Title: PAIP2 (Polyadenylate-binding protein-interacting protein 2) in Bos taurus

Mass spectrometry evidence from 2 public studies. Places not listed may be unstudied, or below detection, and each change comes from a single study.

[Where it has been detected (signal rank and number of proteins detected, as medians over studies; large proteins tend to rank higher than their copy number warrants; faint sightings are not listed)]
- testis: #1700 of 4400 (1 study)
- MDBK cells: #1900 of 3100 (1 study)
- MDBK cells (Bos taurus with Caprine alphaherpesvirus 1): #1900 of 3100 (1 study)